== SM 26:1;O2 ==

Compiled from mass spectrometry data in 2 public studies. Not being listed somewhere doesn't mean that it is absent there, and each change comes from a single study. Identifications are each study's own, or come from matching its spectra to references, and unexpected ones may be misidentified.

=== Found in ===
- entorhinal cortex (Mus musculus); 1 study
- primary visual cortex (Mus musculus); 1 study

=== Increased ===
- isoproterenol-induced myocardial ischemia vs control — plasma of male Sprague-Dawley rats — 1.9x (n=6)